== Hyal2 Hyaluronidase-2, Mus musculus [O35632] ==

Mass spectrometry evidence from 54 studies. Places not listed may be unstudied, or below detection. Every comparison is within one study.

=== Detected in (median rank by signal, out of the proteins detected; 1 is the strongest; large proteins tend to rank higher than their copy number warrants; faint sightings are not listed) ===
glomeruli — #1800 of 9700 (1 study)
liver endothelial cells — #1200 of 4100 (1 study)
kidney glomerulus — #2100 of 8800 (1 study)
glomerular endothelial cells — #1400 of 4000 (1 study)
liver sinusoidal endothelial cells — #2200 of 6500 (1 study)
lung — #2300 of 6000 (12 studies, middle half 1900 to 3600)
glomerulus — #2800 of 6300 (3 studies, 1400 to 3700)
bEnd.3 cells — #2800 of 5600 (1 study)
cardiomyocytes — #2800 of 5500 (1 study)
pancreatic cancer cells — #3500 of 7100 (1 study)
heart left ventricle — #3400 of 5100 (1 study)
liver — #4200 of 7300 (11 studies, middle half 3100 to 4400)
heart — #3800 of 5500 (1 study)
E0771 cells — #4200 of 6000 (1 study)
kidney — #4900 of 7700 (4 studies, 4200 to 5600)
thoracic aorta — #5100 of 7900 (1 study)
embryonic fibroblasts — #5800 of 8800 (1 study)
hepatoma cells — #6000 of 8600 (1 study)

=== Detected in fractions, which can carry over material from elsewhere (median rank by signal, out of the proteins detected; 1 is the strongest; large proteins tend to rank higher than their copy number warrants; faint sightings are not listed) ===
embryonic fibroblasts, cell surface — #130 of 570 (1 study)
dermal microvascular endothelial cells, extracellular vesicles — #610 of 3300 (1 study)
lung, nuclear extract — #1400 of 7400 (1 study)
brain microvessels, microvascular fragments — #2000 of 9100 (1 study)

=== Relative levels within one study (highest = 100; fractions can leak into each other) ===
glomerular endothelial cells 100
fractions of neural stem cells: nucleus 100, whole 49, cytosol 32
fractions of 4T1 cells: motile vesicles 100, small extracellular vesicles 74, 2800 g pellet 47, large extracellular vesicles 26, down to blebbisomes 13

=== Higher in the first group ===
Compound 27 Elovl1 inhibitor (5 days) vs vehicle [cytoplasmic fraction of bone marrow cells from INR leukemic mice co-cultured with bone marrow endothelial cells]: 1.5× (n=3)
Compound 27 Elovl1 inhibitor (7 days) vs vehicle [membrane fraction of bone marrow cells from INR leukemic mice co-cultured with bone marrow endothelial cells]: 2.2× (n=3)
FOXK1 overexpression vs empty vector, both activated with CD3/CD28 for 24 h [primary CD4+ T cells from mice transduced with a Foxk1 vector vs primary CD4+ T cells from mice transduced with an empty vector]: 1.8× (n=4)
CD3/CD28 activation for 24 h vs non-stimulated, empty vector [primary CD4+ T cells from mice transduced with an empty vector]: quantified only in Control 24 h (n=4)
CYLD-deficient vs wild-type, day 3 of reprogramming [mouse embryonic fibroblasts and early iPSC colonies during reprogramming with Yamanaka factors]: 1.5× (n=3)
CYLD-deficient vs wild-type, day 4 of reprogramming [mouse embryonic fibroblasts and early iPSC colonies during reprogramming with Yamanaka factors]: 1.8× (n=3)
NPLC0393 vs no NPLC0393, both with CCl4 [liver of male C57BL/6 mice]: 1.3× (n=3)
MARCH1 overexpression vs control vector [cell-surface proteins captured from mouse M1 myeloid leukemia cells]: 1.6× (n=5)

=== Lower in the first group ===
6-AN/Cys@ZIF-8 (24 h) vs untreated [mouse Hepa1-6 hepatoma cells]: 1.6× (n=4)
sepsis-associated acute kidney injury vs sepsis without kidney injury, both 24 h after LPS [kidney of adult male C57BL/6 mice]: 1.7× (n=6)
hepatocyte Tsc1 knockout with RagA GTP vs wild type [livers of adult female mice after 24 h fasting]: 1.8× (n=4)
early diplotene vs late pachytene spermatocytes [sorted male germ cells from mouse testis]: quantified only in Late pachytene (n=3)

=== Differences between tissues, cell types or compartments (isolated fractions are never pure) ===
MoVes vs small EVs [extracellular vesicles from mouse 4T1 breast cancer cells]: 1.5× higher (n=3)
MoVes vs large EVs [extracellular vesicles from mouse 4T1 breast cancer cells]: 3.3× higher (n=3)
kidney vs liver, ZT7 [Mus musculus nuclear extract]: 1.5× higher (n=3)
lung vs liver, ZT7 [Mus musculus nuclear extract]: 7.6× higher (n=3)
lung vs liver, ZT10 [Mus musculus nuclear extract]: 4.9× higher (n=3)
mesangial cells vs endothelial cells [Mus musculus]: 2.4× lower (n=5)
nucleus vs whole cell input [mouse neural stem cells]: 2× higher (n=4)
nucleus vs cytosol [mouse neural stem cells]: 3× higher (n=4)
podocytes vs endothelial cells [Mus musculus]: quantified only in endothelial (n=5)